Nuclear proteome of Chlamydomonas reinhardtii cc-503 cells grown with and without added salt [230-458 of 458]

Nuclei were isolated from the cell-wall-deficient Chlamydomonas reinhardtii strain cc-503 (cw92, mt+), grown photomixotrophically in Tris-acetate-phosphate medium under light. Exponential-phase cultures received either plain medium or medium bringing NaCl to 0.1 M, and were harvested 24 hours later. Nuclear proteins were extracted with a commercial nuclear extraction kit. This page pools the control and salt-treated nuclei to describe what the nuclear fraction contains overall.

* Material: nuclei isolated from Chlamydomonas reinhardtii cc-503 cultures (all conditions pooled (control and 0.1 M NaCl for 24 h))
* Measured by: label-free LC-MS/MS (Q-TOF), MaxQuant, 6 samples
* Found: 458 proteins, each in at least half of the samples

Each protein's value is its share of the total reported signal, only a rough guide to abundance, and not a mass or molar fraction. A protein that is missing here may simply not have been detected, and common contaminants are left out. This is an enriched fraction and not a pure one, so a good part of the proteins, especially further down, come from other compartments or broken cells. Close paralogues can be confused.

* CHLRE_02g084000v5 – Uncharacterized protein	0.059%
* CHLRE_06g278128v5 – Chromo domain-containing protein	0.059%
* CHLRE_06g268700v5 – Uncharacterized protein	0.059%
* CHLRE_16g661050v5 – Uncharacterized protein	0.058%
* CHLRE_17g703600v5 – Uncharacterized protein	0.058%
* CHLRE_12g520200v5 – CREG-like beta-barrel domain-containing protein	0.058%
* CHLREDRAFT_168484 – Small ribosomal subunit protein eS1	0.058%
* CHLRE_06g285250v5 – Chlorophyll a-b binding protein, chloroplastic	0.058%
* CHLRE_16g672750v5 – K Homology domain-containing protein	0.057%
* CHLRE_16g677900v5 – Uncharacterized protein	0.057%
* CHLRE_05g232950v5 – Micro-fibrillar-associated protein 1 C-terminal domain-containing protein	0.056%
* CHLRE_03g177950v5 – Uncharacterized protein	0.056%
* CHLRE_17g701050v5 – C2H2-type domain-containing protein	0.056%
* CHLRE_10g427150v5 – Pre-mRNA-splicing factor ISY1	0.056%
* CHLRE_13g573351v5 – Small ribosomal subunit protein uS9c	0.056%
* CHLRE_07g356600v5 – Bifunctional lysine-specific demethylase and histidyl-hydroxylase	0.056%
* CHLRE_14g633950v5 – Uncharacterized protein	0.056%
* CHLRE_01g032250v5 – NF-kappa-B-activating protein C-terminal domain-containing protein	0.055%
* CHLRE_13g571650v5 – DNA-directed RNA polymerases I, II, and III subunit RPABC5	0.054%
* CHLRE_02g079550v5 – Dynamin-related GTPase	0.054%
* CHLRE_12g531400v5 – Nephrocystin-4	0.054%
* CHLRE_03g176651v5 – MPN domain-containing protein	0.054%
* CHLRE_09g392800v5 – Uncharacterized protein	0.053%
* CHLRE_07g313185v5 – RNA polymerase Rpb4/RPC9 core domain-containing protein	0.053%
* ATPC – ATP synthase gamma chain, chloroplastic	0.053%
* CHLRE_10g462250v5 – RRM domain-containing protein	0.053%
* CHLRE_06g303500v5 – Uncharacterized protein	0.052%
* CHLRE_06g263250v5 – Uncharacterized protein	0.051%
* ALDCHL – Fructose-bisphosphate aldolase 1, chloroplastic	0.051%
* CHLRE_01g011000v5 – Uncharacterized protein	0.051%
* CHLRE_17g744147v5 – Uncharacterized protein	0.051%
* CHLRE_06g289550v5 – Uncharacterized protein	0.05%
* CHLRE_06g259800v5 – MI domain-containing protein	0.05%
* CHLRE_17g701500v5 – DnaJ-like protein	0.05%
* CHLRE_09g401663v5 – rRNA biogenesis protein RRP36	0.05%
* CHLRE_05g234638v5 – amidophosphoribosyltransferase	0.05%
* CHLRE_07g337650v5 – Pyruvate dehydrogenase E1 component subunit alpha	0.049%
* Cre16.g664550.t1.2	0.049%
* CHLRE_11g480950v5 – HMG box domain-containing protein	0.049%
* CHLRE_07g344900v5 – Uncharacterized protein	0.048%
* CHLRE_11g482700v5 – HMG box domain-containing protein	0.048%
* CHLRE_06g261400v5 – Uncharacterized protein	0.048%
* CHLRE_02g106600v5 – Small ribosomal subunit protein eS19	0.048%
* CHLRE_16g672650v5 – Mitochondrial substrate carrier protein	0.048%
* CHLRE_06g298650v5 – RNA helicase	0.046%
* CHLRE_16g660150v5 – Small ribosomal subunit protein uS10 domain-containing protein	0.046%
* CHLRE_08g372100v5 – Uncharacterized protein	0.046%
* CHLRE_16g659600v5 – CCAAT-binding factor domain-containing protein	0.044%
* CHLRE_17g701650v5 – 60S ribosomal protein L27	0.044%
* CHLRE_12g497650v5 – Thymocyte nuclear protein 1	0.041%
* CHLRE_12g528950v5 – PUM-HD domain-containing protein	0.041%
* CHLREDRAFT_24358 – Tektin	0.041%
* CHLRE_13g592150v5 – DEAD-box ATP-dependent RNA helicase 21	0.04%
* CHLRE_14g633400v5 – RRM domain-containing protein	0.04%
* Cre01.g019750.t1.1	0.04%
* CHLRE_13g577900v5 – Chromatin target of PRMT1 protein C-terminal domain-containing protein	0.04%
* DRC10 – Dynein regulatory complex protein 10	0.04%
* CHLRE_12g494100v5 – Uncharacterized protein	0.039%
* CHLRE_01g044800v5 – formate C-acetyltransferase	0.039%
* CHLRE_17g731850v5 – 2,4-dienoyl-CoA reductase [(3E)-enoyl-CoA-producing]	0.039%
* CHLRE_06g269950v5 – Uncharacterized protein	0.039%
* CHLRE_08g382150v5 – Uncharacterized protein	0.038%
* CHLRE_12g513500v5 – Uncharacterized protein	0.038%
* CHLRE_04g221650v5 – DNA topoisomerase (ATP-hydrolyzing)	0.038%
* CHLRE_02g095400v5 – Brix domain-containing protein	0.038%
* CHLRE_13g568900v5 – Uncharacterized protein	0.038%
* CHLRE_10g438700v5 – Small-subunit processome Utp12 domain-containing protein	0.038%
* CHLRE_08g358556v5 – Uncharacterized protein	0.038%
* CHLRE_10g450879v5 – Brix domain-containing protein	0.037%
* CHLRE_12g508200v5 – KRR-R motif-containing protein 1	0.037%
* CHLRE_09g407700v5 – Uncharacterized protein	0.037%
* CHLRE_03g156150v5 – ATP-dependent RNA helicase	0.037%
* CHLRE_09g394621v5 – CBM20 domain-containing protein	0.036%
* CHLRE_08g359750v5 – Uncharacterized protein	0.036%
* CHLRE_01g003487v5 – BUD13 homolog	0.036%
* Cre12.g533000.t1.2	0.036%
* CHLRE_09g415600v5 – CBM20 domain-containing protein	0.034%
* CHLRE_10g455600v5 – Origin recognition complex subunit 1	0.034%
* CFAP126 – Protein Flattop homolog	0.034%
* CHLRE_17g703750v5 – Uncharacterized protein	0.034%
* CHLRE_06g272800v5 – 40S ribosomal protein S8	0.034%
* CHLRE_11g467770v5 – Phosphoglycerate kinase	0.033%
* CHLRE_04g213905v5 – RRM domain-containing protein	0.033%
* CHLRE_08g368500v5 – Uncharacterized protein	0.032%
* CHLRE_11g468359v5 – Pherophorin domain-containing protein	0.032%
* CHLRE_08g375084v5 – PWI domain-containing protein	0.031%
* CHLRE_10g439700v5 – RRM domain-containing protein	0.03%
* CHLRE_09g395325v5 – DUF1764-domain-containing protein	0.03%
* Cre06.g257500.t1.2	0.03%
* CHLRE_02g091700v5 – RIB72 protein	0.029%
* CHLRE_02g091100v5 – Ribosomal protein L15	0.029%
* CHLRE_12g547651v5 – Uncharacterized protein	0.029%
* CHLRE_05g237450v5 – Sigma 54 modulation/S30EA ribosomal protein C-terminal domain-containing protein	0.029%
* CHLRE_07g321400v5 – Uncharacterized protein	0.029%
* Cre04.g229300.t1.1	0.029%
* CHLRE_01g021400v5 – CBF1-interacting co-repressor CIR N-terminal domain-containing protein	0.028%
* BLD10 – Basal body protein 10	0.028%
* CHLRE_07g347050v5 – EF-hand domain-containing protein	0.028%
* CHLRE_16g667750v5 – Uncharacterized protein	0.028%
* CHLRE_09g391652v5 – Nucleolar complex protein 2	0.027%
* CHLRE_05g234637v5 – Uncharacterized protein	0.027%
* CHLRE_16g662852v5 – Pre-mRNA processing factor 4 (PRP4)-like domain-containing protein	0.027%
* PSAH – Photosystem I reaction center subunit VI, chloroplastic	0.027%
* POB15 – Proteome of basal body protein 15	0.026%
* CHLRE_03g182500v5 – Signal recognition particle subunit SRP72	0.026%
* PSAG – Photosystem I reaction center subunit V, chloroplastic	0.026%
* DRC4 – Dynein regulatory complex subunit 4	0.025%
* CHLRE_08g360900v5 – Uncharacterized protein	0.025%
* CHLRE_10g455750v5 – Helicase ATP-binding domain-containing protein	0.025%
* CHLRE_16g650600v5 – Tyrosine-protein kinase ephrin type A/B receptor-like domain-containing protein	0.025%
* CHLRE_09g386735v5 – Acetyltransferase component of pyruvate dehydrogenase complex	0.025%
* CHLRE_17g708750v5 – Uncharacterized protein	0.025%
* CHLRE_02g118750v5 – C1q domain-containing protein	0.024%
* CHLRE_06g265800v5 – Large ribosomal subunit protein bL28c	0.024%
* CHLRE_01g019200v5 – Uncharacterized protein	0.024%
* Cre02.g082500.t1.1	0.024%
* CHLRE_04g218850v5 – Brix domain-containing protein	0.024%
* CHLRE_06g257700v5 – Uncharacterized protein	0.024%
* CHLRE_03g191050v5 – GTP-binding nuclear protein	0.024%
* CHLRE_07g338451v5 – Fructose-1,6-bisphosphatase	0.023%
* CHLRE_01g035000v5 – Uncharacterized protein	0.023%
* CHLRE_01g022350v5 – ATP-dependent RNA helicase	0.023%
* CHLRE_01g013800v5 – CCHC-type domain-containing protein	0.023%
* CHLRE_02g088900v5 – Ribosomal protein	0.023%
* CHLRE_03g197050v5 – Core Histone H2A/H2B/H3 domain-containing protein	0.023%
* CHLRE_03g178600v5 – DNA topoisomerase I	0.023%
* CHLRE_16g653450v5 – BAR domain-containing protein	0.022%
* CHLRE_10g459600v5 – CCAAT-binding factor domain-containing protein	0.022%
* CHLRE_06g257300v5 – Uncharacterized protein	0.022%
* CHLRE_11g480060v5 – RNA exonuclease 4	0.021%
* CHLRE_01g025450v5 – Dynein regulatory complex protein 9	0.021%
* CHLRE_13g584400v5 – Cilia- and flagella-associated protein 58 central coiled coil domain-containing protein	0.021%
* CHLRE_04g223300v5 – Uncharacterized protein	0.021%
* CHLRE_12g550700v5 – phosphoribosylglycinamide formyltransferase 1	0.021%
* CHLRE_12g519100v5 – acetyl-CoA carboxytransferase	0.02%
* CHLRE_16g659150v5 – RRM domain-containing protein	0.02%
* CHLRE_12g549100v5 – RRM domain-containing protein	0.02%
* CHLRE_16g689311v5 – Uncharacterized protein	0.02%
* CHLRE_04g215800v5 – Sfi1 spindle body domain-containing protein	0.02%
* CHLRE_06g311450v5 – Uncharacterized protein	0.02%
* CHLRE_12g528000v5 – CBS domain-containing protein	0.019%
* CHLRE_10g441450v5 – Kri1-like C-terminal domain-containing protein	0.019%
* CHLRE_06g260850v5 – Uncharacterized protein	0.019%
* CHLRE_14g620600v5 – Pherophorin domain-containing protein	0.019%
* CHLRE_17g709550v5 – Jumonji domain-containing protein	0.019%
* CHLRE_09g416000v5 – Uncharacterized protein	0.019%
* CHLRE_12g533550v5 – Pyruvate kinase	0.019%
* CHLRE_12g484000v5 – CoA carboxyltransferase N-terminal domain-containing protein	0.019%
* CHLRE_01g001100v5 – Uncharacterized protein	0.018%
* CHLRE_11g467500v5 – MHD2 domain-containing protein	0.018%
* CHLRE_07g317100v5 – Uncharacterized protein	0.018%
* PETs – Polyprotein of EF-Ts, chloroplastic	0.018%
* CHLRE_06g308250v5 – 40S ribosomal protein S4	0.017%
* CHLRE_12g512600v5 – Large ribosomal subunit protein uL15/eL18 domain-containing protein	0.017%
* CHLRE_01g020050v5 – Uncharacterized protein	0.016%
* CHLRE_06g282800v5 – isocitrate lyase	0.016%
* CHLRE_07g326350v5 – Uncharacterized protein	0.016%
* RSP2 – Flagellar radial spoke protein 2	0.016%
* CHLRE_10g444450v5 – WW domain-containing protein	0.016%
* CHLRE_12g504200v5 – Uncharacterized protein	0.016%
* CHLRE_09g398650v5 – Splicing factor Cactin	0.015%
* CHLRE_03g197000v5 – Ribosome production factor 2 homolog	0.015%
* Cre03.g144807.t1.1	0.015%
* CHLRE_17g740350v5 – Uncharacterized protein	0.015%
* CHLRE_03g210625v5 – Uncharacterized protein	0.015%
* RSP1 – Flagellar radial spoke protein 1	0.015%
* CHLRE_09g400367v5 – Uncharacterized protein	0.015%
* CHLRE_12g540200v5 – RNA helicase	0.015%
* CHLRE_06g259850v5 – Uncharacterized protein	0.014%
* CHLRE_12g490000v5 – S1 motif domain-containing protein	0.014%
* CHLRE_09g408200v5 – Uncharacterized protein	0.014%
* CHLRE_16g654300v5 – Nucleoside diphosphate kinase 6	0.014%
* CHLRE_11g479500v5 – Large ribosomal subunit protein uL4c	0.014%
* CHLRE_05g234652v5 – CobW C-terminal domain-containing protein	0.013%
* Lhcb4 – Chlorophyll a-b binding protein CP29	0.013%
* CHLRE_14g610900v5 – Uncharacterized protein	0.013%
* CHLRE_07g325762v5 – ATPase AAA-type core domain-containing protein	0.013%
* Cre06.g257601.t1.2	0.013%
* Cre10.g465250.t1.2	0.013%
* CHLRE_07g349100v5 – RNA helicase	0.012%
* CHLRE_03g196850v5 – U3 small nucleolar RNA-associated protein 15 C-terminal domain-containing protein	0.012%
* CHLRE_08g362500v5 – Nuclear condensin complex subunit 3 C-terminal domain-containing protein	0.012%
* CHLRE_09g393728v5 – SET domain-containing protein	0.012%
* CHLRE_16g685200v5 – RRM domain-containing protein	0.012%
* CHLRE_12g556250v5 – Uncharacterized protein	0.012%
* CHLRE_06g264300v5 – 30S ribosomal protein S15	0.012%
* CHLRE_03g179300v5 – Uncharacterized protein	0.011%
* CHLRE_08g386000v5 – Agenet-like domain-containing protein	0.011%
* CHLRE_07g340350v5 – Uncharacterized protein	0.011%
* RSP6 – Flagellar radial spoke protein 6	0.011%
* CHLRE_10g466650v5 – EF-hand domain-containing protein	0.011%
* CHLRE_02g074300v5 – Nucleolar pre-ribosomal-associated protein 1 N-terminal domain-containing protein	0.011%
* CHLRE_10g428050v5 – Uncharacterized protein	0.01%
* CHLRE_09g415950v5 – Large ribosomal subunit protein uL6 alpha-beta domain-containing protein	0.01%
* CHLRE_17g710100v5 – Ribosome biogenesis protein WDR12 homolog	0.01%
* CHLRE_16g680900v5 – DNA-directed RNA polymerase subunit	0.01%
* CHLRE_07g318702v5 – DDB1- and CUL4-associated factor 13	0.0097%
* CHLRE_14g628100v5 – RRM domain-containing protein	0.0096%
* CHLRE_07g318450v5 – Protein transport protein Sec61 subunit beta	0.0096%
* CHLRE_06g306100v5 – Uncharacterized protein	0.0088%
* CHLRE_03g171950v5 – phosphoenolpyruvate carboxylase	0.0084%
* CHLRE_06g270750v5 – Uncharacterized protein	0.0081%
* CHLRE_10g429350v5 – Phytanoyl-CoA dioxygenase	0.0077%
* CHLRE_06g264500v5 – RRM domain-containing protein	0.0076%
* CAH1 – Carbonic anhydrase 1	0.0074%
* CHLRE_06g297750v5 – Splicing factor 3a, subunit 3	0.0074%
* CHLRE_03g167550v5 – Centrosomal protein of 290kDa coiled-coil region domain-containing protein	0.0072%
* CHLRE_13g583550v5 – Chloroplast vesicle-inducing protein in plastids 1	0.0072%
* CHLRE_13g583935v5 – Uncharacterized protein	0.007%
* CHLRE_12g492950v5 – Ribonucleoside-diphosphate reductase	0.0068%
* CHLRE_01g048000v5 – Uncharacterized protein	0.0067%
* CHLRE_06g291350v5 – Uncharacterized protein	0.006%
* CHLRE_12g497900v5 – Uncharacterized protein	0.0058%
* Cre09.g410700.t1.2	0.0057%
* CHLRE_17g744897v5 – Uncharacterized protein	0.0056%
* CHLRE_02g104150v5 – Uncharacterized protein	0.0056%
* CHLRE_06g258733v5 – 2-isopropylmalate synthase	0.0054%
* CHLRE_09g389652v5 – CCHC-type domain-containing protein	0.0054%
* CHLRE_17g737200v5 – Uncharacterized protein	0.0053%
* CHLRE_02g102250v5 – 40S ribosomal protein S3	0.0051%
* CHLRE_03g195450v5 – Uncharacterized protein	0.005%
* CHLRE_16g663200v5 – cGMP-dependent protein kinase	0.0046%
* CHLRE_08g378150v5 – Glucose-6-phosphate 1-dehydrogenase	0.0045%
* CHLRE_14g613800v5 – Uncharacterized protein	0.0043%
* CHLRE_02g082300v5 – Ribosomal RNA-processing protein 14/surfeit locus protein 6 C-terminal domain-containing protein	0.0041%
* CHLRE_12g544000v5 – NADP-dependent oxidoreductase domain-containing protein	0.004%
* CHLREDRAFT_126059 – Small ribosomal subunit protein uS2	0.003%
* CHLRE_08g375050v5 – Uncharacterized protein	0.0029%
* CHLRE_01g068377v5 – CCAAT-binding factor domain-containing protein	0.0027%